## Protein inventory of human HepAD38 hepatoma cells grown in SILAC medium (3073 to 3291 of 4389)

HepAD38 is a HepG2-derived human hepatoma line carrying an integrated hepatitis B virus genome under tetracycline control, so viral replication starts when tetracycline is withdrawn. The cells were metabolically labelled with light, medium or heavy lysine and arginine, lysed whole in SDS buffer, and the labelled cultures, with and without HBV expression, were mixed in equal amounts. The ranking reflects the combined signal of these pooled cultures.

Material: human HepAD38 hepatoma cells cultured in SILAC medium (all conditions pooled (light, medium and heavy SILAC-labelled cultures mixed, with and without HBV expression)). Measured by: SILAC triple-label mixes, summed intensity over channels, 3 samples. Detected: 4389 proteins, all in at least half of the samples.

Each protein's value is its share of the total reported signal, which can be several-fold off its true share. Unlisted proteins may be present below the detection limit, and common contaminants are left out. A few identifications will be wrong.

| rank | gene | protein name | share (ppm) |
| --- | --- | --- | --- |
| 3073 | CDH1 | Cadherin-1 | 11 |
| 3074 | MXRA7 | Matrix-remodeling-associated protein 7 | 11 |
| 3075 | CD99 | CD99 antigen | 11 |
| 3076 | EML2 | Echinoderm microtubule-associated protein-like 2 | 11 |
| 3077 | USP24 | Ubiquitin carboxyl-terminal hydrolase 24 | 11 |
| 3078 | ITGA6 | Integrin alpha-6 | 11 |
| 3079 | VPS13C | Intermembrane lipid transfer protein VPS13C | 11 |
| 3080 | ARMCX3 | Armadillo repeat-containing X-linked protein 3 | 11 |
| 3081 | DICER1 | Endoribonuclease Dicer | 11 |
| 3082 | RHOB | Rho-related GTP-binding protein RhoB | 11 |
| 3083 | MRPL32 | Large ribosomal subunit protein bL32m | 11 |
| 3084 | COMMD9 | COMM domain-containing protein 9 | 11 |
| 3085 | ABCB6 | ATP-binding cassette sub-family B member 6 | 11 |
| 3086 | PVR | Poliovirus receptor | 11 |
| 3087 | SFXN5 | Sideroflexin-5 | 11 |
| 3088 | LLPH | Protein LLP homolog | 11 |
| 3089 | MAP1S | Microtubule-associated protein 1S | 11 |
| 3090 | ACOT8 | Acyl-coenzyme A thioesterase 8 | 11 |
| 3091 | TRIP11 | Thyroid receptor-interacting protein 11 | 11 |
| 3092 | CMYA5 | Cardiomyopathy-associated protein 5 | 11 |
| 3093 | UBE2L6 | Ubiquitin/ISG15-conjugating enzyme E2 L6 | 11 |
| 3094 | LSR | Lipolysis-stimulated lipoprotein receptor | 11 |
| 3095 | NAPG | Gamma-soluble NSF attachment protein | 11 |
| 3096 | MPP1 | 55 kDa erythrocyte membrane protein | 11 |
| 3097 | TMEM30A | Cell cycle control protein 50A | 11 |
| 3098 | VCPIP1 | Deubiquitinating protein VCPIP1 | 11 |
| 3099 | RPA2 | Replication protein A 32 kDa subunit | 11 |
| 3100 | WASF2 | Actin-binding protein WASF2 | 11 |
| 3101 | CSNK2B | Casein kinase II subunit beta | 11 |
| 3102 | CHMP1A | Charged multivesicular body protein 1a | 11 |
| 3103 | TFIP11 | Tuftelin-interacting protein 11 | 11 |
| 3104 | ACTR10 | Actin-related protein 10 | 11 |
| 3105 | AS3MT | Arsenite methyltransferase | 11 |
| 3106 | PBK | Lymphokine-activated killer T-cell-originated protein kinase | 11 |
| 3107 | UTP25 | U3 small nucleolar RNA-associated protein 25 homolog | 11 |
| 3108 | ATM | Serine-protein kinase ATM | 11 |
| 3109 | GM2A | Ganglioside GM2 activator | 11 |
| 3110 | RHOF | Rho-related GTP-binding protein RhoF | 11 |
| 3111 | CD63 | CD63 antigen | 11 |
| 3112 | RNASEH2A | Ribonuclease H2 subunit A | 11 |
| 3113 | UBE2G2 | Ubiquitin-conjugating enzyme E2 G2 | 11 |
| 3114 | EMC4 | ER membrane protein complex subunit 4 | 11 |
| 3115 | DHX29 | ATP-dependent RNA helicase DHX29 | 11 |
| 3116 | DPEP1 | Dipeptidase 1 | 11 |
| 3117 | HECTD1 | E3 ubiquitin-protein ligase HECTD1 | 11 |
| 3118 | MRPS14 | Small ribosomal subunit protein uS14m | 11 |
| 3119 | WASHC5 | WASH complex subunit 5 | 11 |
| 3120 | ZFPL1 | Zinc finger protein-like 1 | 11 |
| 3121 | NADSYN1 | Glutamine-dependent NAD(+) synthetase | 11 |
| 3122 | OXR1 | Oxidation resistance protein 1 | 10 |
| 3123 | ZNF787 | Zinc finger protein 787 | 10 |
| 3124 | PALS2 | Protein PALS2 | 10 |
| 3125 | PSEN1/PSEN2 | Presenilin-1 | 10 |
| 3126 | GUF1 | Translation factor GUF1, mitochondrial | 10 |
| 3127 | AMT | Aminomethyltransferase, mitochondrial | 10 |
| 3128 | PTPMT1 | Phosphatidylglycerophosphatase and protein-tyrosine phosphatase 1 | 10 |
| 3129 | SPATA31A1/SPATA31A6/SPATA31A7/… | Spermatogenesis-associated protein 31A1 | 10 |
| 3130 | DDAH2 | Putative hydrolase DDAH2 | 10 |
| 3131 | TCOF1 | Treacle protein | 10 |
| 3132 | METAP1 | Methionine aminopeptidase 1 | 10 |
| 3133 | ITSN1 | Intersectin-1 | 10 |
| 3134 | SNF8 | Vacuolar-sorting protein SNF8 | 10 |
| 3135 | TPMT | Thiopurine S-methyltransferase | 10 |
| 3136 | DNAJC2 | DnaJ homolog subfamily C member 2 | 10 |
| 3137 | KIF4A | Chromosome-associated kinesin KIF4A | 10 |
| 3138 | RTKN | Rhotekin | 10 |
| 3139 | NEK9 | Serine/threonine-protein kinase Nek9 | 10 |
| 3140 | NBN | Nibrin | 10 |
| 3141 | DRAP1 | Dr1-associated corepressor | 10 |
| 3142 | GINS1 | DNA replication complex GINS protein PSF1 | 10 |
| 3143 | NDUFB7 | NADH dehydrogenase [ubiquinone] 1 beta subcomplex subunit 7 | 10 |
| 3144 | POLR2G | DNA-directed RNA polymerase II subunit RPB7 | 10 |
| 3145 | MPV17 | Mitochondrial inner membrane protein Mpv17 | 10 |
| 3146 | GPX4 | Phospholipid hydroperoxide glutathione peroxidase GPX4 | 10 |
| 3147 | PYM1 | Partner of Y14 and mago | 10 |
| 3148 | FKBP9 | Peptidyl-prolyl cis-trans isomerase FKBP9 | 10 |
| 3149 | PDLIM7 | PDZ and LIM domain protein 7 | 10 |
| 3150 | CHPT1 | Cholinephosphotransferase 1 | 10 |
| 3151 | COA7 | Cytochrome c oxidase assembly factor 7 | 10 |
| 3152 | TPRG1L | Tumor protein p63-regulated gene 1-like protein | 10 |
| 3153 | STK4 | Serine/threonine-protein kinase 4 | 10 |
| 3154 | MTA1 | Metastasis-associated protein MTA1 | 10 |
| 3155 | TBC1D5 | TBC1 domain family member 5 | 10 |
| 3156 | DCAF1 | DDB1- and CUL4-associated factor 1 | 10 |
| 3157 | PKN2 | Serine/threonine-protein kinase N2 | 10 |
| 3158 | RBBP5 | Retinoblastoma-binding protein 5 | 10 |
| 3159 | YTHDF2 | YTH domain-containing family protein 2 | 10 |
| 3160 | MRS2 | Magnesium transporter MRS2 homolog, mitochondrial | 10 |
| 3161 | DDX28 | Probable ATP-dependent RNA helicase DDX28 | 10 |
| 3162 | DCAF13 | DDB1- and CUL4-associated factor 13 | 10 |
| 3163 | UTP11 | Probable U3 small nucleolar RNA-associated protein 11 | 10 |
| 3164 | ZGPAT | Zinc finger CCCH-type with G patch domain-containing protein | 10 |
| 3165 | CDK9 | Cyclin-dependent kinase 9 | 10 |
| 3166 | RTN1 | Reticulon-1 | 10 |
| 3167 | HIP1R | Huntingtin-interacting protein 1-related protein | 10 |
| 3168 | ARHGEF40 | Rho guanine nucleotide exchange factor 40 | 10 |
| 3169 | STUB1 | E3 ubiquitin-protein ligase CHIP | 9.9 |
| 3170 | MTARC1 | Mitochondrial amidoxime-reducing component 1 | 9.9 |
| 3171 | WTAP | Pre-mRNA-splicing regulator WTAP | 9.9 |
| 3172 | CHD6 | Chromodomain-helicase-DNA-binding protein 6 | 9.9 |
| 3173 | GNPAT | Dihydroxyacetone phosphate acyltransferase | 9.9 |
| 3174 | ARID1A | AT-rich interactive domain-containing protein 1A | 9.9 |
| 3175 | CTNNAL1 | Alpha-catulin | 9.9 |
| 3176 | VSIG10 | V-set and immunoglobulin domain-containing protein 10 | 9.9 |
| 3177 | XRCC1 | DNA repair protein XRCC1 | 9.9 |
| 3178 | KRT7 | Keratin, type II cytoskeletal 7 | 9.9 |
| 3179 | ABI1 | Abl interactor 1 | 9.9 |
| 3180 | NOMO3/NOMO2 | BOS complex subunit NOMO3 | 9.9 |
| 3181 | MRPS16 | Small ribosomal subunit protein bS16m | 9.9 |
| 3182 | TOR1A | Torsin-1A | 9.9 |
| 3183 | YTHDC2 | 3'-5' RNA helicase YTHDC2 | 9.9 |
| 3184 | SYVN1 | E3 ubiquitin-protein ligase synoviolin | 9.9 |
| 3185 | SLC25A24 | Mitochondrial adenyl nucleotide antiporter SLC25A24 | 9.9 |
| 3186 | SNRPF | Small nuclear ribonucleoprotein F | 9.8 |
| 3187 | DIS3L2 | DIS3-like exonuclease 2 | 9.8 |
| 3188 | PPP6R1 | Serine/threonine-protein phosphatase 6 regulatory subunit 1 | 9.8 |
| 3189 | SNRPC | U1 small nuclear ribonucleoprotein C | 9.8 |
| 3190 | TBC1D24 | TBC1 domain family member 24 | 9.8 |
| 3191 | BAIAP2 | BAR/IMD domain-containing adapter protein 2 | 9.8 |
| 3192 | PPP4R2 | Serine/threonine-protein phosphatase 4 regulatory subunit 2 | 9.7 |
| 3193 | NOMO1 | BOS complex subunit NOMO1 | 9.7 |
| 3194 | AARSD1 | Alanyl-tRNA editing protein Aarsd1 | 9.7 |
| 3195 | POLR3D | DNA-directed RNA polymerase III subunit RPC4 | 9.7 |
| 3196 | NAGPA | N-acetylglucosamine-1-phosphodiester alpha-N-acetylglucosaminidase | 9.7 |
| 3197 | MBOAT7 | Membrane-bound acylglycerophosphatidylinositol O-acyltransferase MBOAT7 | 9.7 |
| 3198 | RBM26 | RNA-binding protein 26 | 9.7 |
| 3199 | GTF3C2 | General transcription factor 3C polypeptide 2 | 9.7 |
| 3200 | KGD4 | Alpha-ketoglutarate dehydrogenase component 4 | 9.7 |
| 3201 | NDUFS5 | NADH dehydrogenase [ubiquinone] iron-sulfur protein 5 | 9.7 |
| 3202 | NUMB | Protein numb homolog | 9.7 |
| 3203 | C4BPA | C4b-binding protein alpha chain | 9.7 |
| 3204 | PI4KA | Phosphatidylinositol 4-kinase alpha | 9.7 |
| 3205 | CDC34 | Ubiquitin-conjugating enzyme E2 R1 | 9.6 |
| 3206 | RRP15 | RRP15-like protein | 9.6 |
| 3207 | GOLT1B | Vesicle transport protein GOT1B | 9.6 |
| 3208 | CAST | Calpastatin | 9.6 |
| 3209 | KIN | DNA/RNA-binding protein KIN17 | 9.6 |
| 3210 | ARHGEF16 | Rho guanine nucleotide exchange factor 16 | 9.6 |
| 3211 | SFXN4 | Sideroflexin-4 | 9.6 |
| 3212 | MRGBP | MRG/MORF4L-binding protein | 9.6 |
| 3213 | SMAP1 | Stromal membrane-associated protein 1 | 9.6 |
| 3214 | SMAP2 | Stromal membrane-associated protein 2 | 9.5 |
| 3215 | BROX | BRO1 domain-containing protein BROX | 9.5 |
| 3216 | XPO4 | Exportin-4 | 9.5 |
| 3217 | SMN1 | Survival motor neuron protein | 9.5 |
| 3218 | SMC6 | Structural maintenance of chromosomes protein 6 | 9.5 |
| 3219 | AGO2 | Protein argonaute-2 | 9.5 |
| 3220 | MYLK | Myosin light chain kinase, smooth muscle | 9.5 |
| 3221 | NHEJ1 | Non-homologous end-joining factor 1 | 9.5 |
| 3222 | MRPL18 | Large ribosomal subunit protein uL18m | 9.5 |
| 3223 | ROBO1 | Roundabout homolog 1 | 9.5 |
| 3224 | CCDC25 | Coiled-coil domain-containing protein 25 | 9.5 |
| 3225 | PTPN12 | Tyrosine-protein phosphatase non-receptor type 12 | 9.4 |
| 3226 | MEMO1 | Protein MEMO1 | 9.4 |
| 3227 | SLC13A5 | Na(+)/citrate cotransporter | 9.4 |
| 3228 | GUK1 | Guanylate kinase | 9.4 |
| 3229 | MYCBP | c-Myc-binding protein | 9.4 |
| 3230 | RPP38 | Ribonuclease P protein subunit p38 | 9.4 |
| 3231 | SIRT3 | NAD-dependent protein deacetylase sirtuin-3, mitochondrial | 9.3 |
| 3232 | RBM10 | RNA-binding protein 10 | 9.3 |
| 3233 | RRAS2 | Ras-related protein R-Ras2 | 9.3 |
| 3234 | UBE2G1 | Ubiquitin-conjugating enzyme E2 G1 | 9.3 |
| 3235 | NUDT8 | Mitochondrial coenzyme A diphosphatase NUDT8 | 9.3 |
| 3236 | NCAPH | Condensin complex subunit 2 | 9.2 |
| 3237 | MRPS18A | Large ribosomal subunit protein mL66 | 9.2 |
| 3238 | NUB1 | NEDD8 ultimate buster 1 | 9.2 |
| 3239 | DQX1 | ATP-dependent RNA helicase homolog DQX1 | 9.2 |
| 3240 | TDRKH | Tudor and KH domain-containing protein | 9.2 |
| 3241 | TMED3 | Transmembrane emp24 domain-containing protein 3 | 9.2 |
| 3242 | PTOV1 | Prostate tumor-overexpressed gene 1 protein | 9.2 |
| 3243 | ORC2 | Origin recognition complex subunit 2 | 9.2 |
| 3244 | ARHGAP5 | Rho GTPase-activating protein 5 | 9.2 |
| 3245 | UBE2E1/UBE2E2/UBE2E3 | Ubiquitin-conjugating enzyme E2 E1 | 9.1 |
| 3246 | HERC4 | Probable E3 ubiquitin-protein ligase HERC4 | 9.1 |
| 3247 | DTNB | Dystrobrevin beta | 9.1 |
| 3248 | UBR5 | E3 ubiquitin-protein ligase UBR5 | 9.1 |
| 3249 | RBMS1/RBMS2/RBMS3 | RNA-binding motif, single-stranded-interacting protein 1 | 9.1 |
| 3250 | P3H4 | Endoplasmic reticulum protein SC65 | 9.1 |
| 3251 | GAK | Cyclin-G-associated kinase | 9.1 |
| 3252 | ARFIP2 | Arfaptin-2 | 9.1 |
| 3253 | GHDC | GH3 domain-containing protein | 9.1 |
| 3254 | CMSS1 | Protein CMSS1 | 9.1 |
| 3255 | CDK12 | Cyclin-dependent kinase 12 | 9.1 |
| 3256 | POLR2I | DNA-directed RNA polymerase II subunit RPB9 | 9.1 |
| 3257 | DENR | Density-regulated protein | 9 |
| 3258 | DCAF11 | DDB1- and CUL4-associated factor 11 | 9 |
| 3259 | FRG1 | Protein FRG1 | 9 |
| 3260 | PBRM1 | Protein polybromo-1 | 9 |
| 3261 | PGK2 | Phosphoglycerate kinase 2 | 9 |
| 3262 | DCTD | Deoxycytidylate deaminase | 9 |
| 3263 | NR3C1 | Glucocorticoid receptor | 9 |
| 3264 | FLAD1 | FAD synthase | 9 |
| 3265 | RHPN2 | Rhophilin-2 | 9 |
| 3266 | PIP4K2B | Phosphatidylinositol 5-phosphate 4-kinase type-2 beta | 9 |
| 3267 | VPS16 | Vacuolar protein sorting-associated protein 16 homolog | 9 |
| 3268 | INTS9 | Integrator complex subunit 9 | 8.9 |
| 3269 | ITM2B | Integral membrane protein 2B | 8.9 |
| 3270 | SCYL2 | SCY1-like protein 2 | 8.9 |
| 3271 | F10 | Coagulation factor X | 8.9 |
| 3272 | MBLAC2 | Acyl-coenzyme A thioesterase MBLAC2 | 8.9 |
| 3273 | TMEM167A | Protein kish-A | 8.9 |
| 3274 | GSTA2/GSTA1/GSTA3 | Glutathione S-transferase A2 | 8.8 |
| 3275 | POLR3F | DNA-directed RNA polymerase III subunit RPC6 | 8.8 |
| 3276 | REXO4 | RNA exonuclease 4 | 8.8 |
| 3277 | CCDC12 | Coiled-coil domain-containing protein 12 | 8.8 |
| 3278 | OGT | UDP-N-acetylglucosamine--peptide N-acetylglucosaminyltransferase 110 kDa subunit | 8.8 |
| 3279 | TTI1 | TELO2-interacting protein 1 homolog | 8.8 |
| 3280 | ORC4 | Origin recognition complex subunit 4 | 8.7 |
| 3281 | ZC3HC1 | Zinc finger C3HC-type protein 1 | 8.7 |
| 3282 | SMG8 | Nonsense-mediated mRNA decay factor SMG8 | 8.7 |
| 3283 | SPTLC2 | Serine palmitoyltransferase 2 | 8.7 |
| 3284 | PROX1 | Prospero homeobox protein 1 | 8.7 |
| 3285 | TBC1D15 | TBC1 domain family member 15 | 8.7 |
| 3286 | MED1 | Mediator of RNA polymerase II transcription subunit 1 | 8.7 |
| 3287 | EXOC5 | Exocyst complex component 5 | 8.7 |
| 3288 | PUS10 | tRNA pseudouridine synthase Pus10 | 8.7 |
| 3289 | ACBD5 | Acyl-CoA-binding domain-containing protein 5 | 8.7 |
| 3290 | CUL7 | Cullin-7 | 8.6 |
| 3291 | ISCA2 | Iron-sulfur cluster assembly 2 homolog, mitochondrial | 8.6 |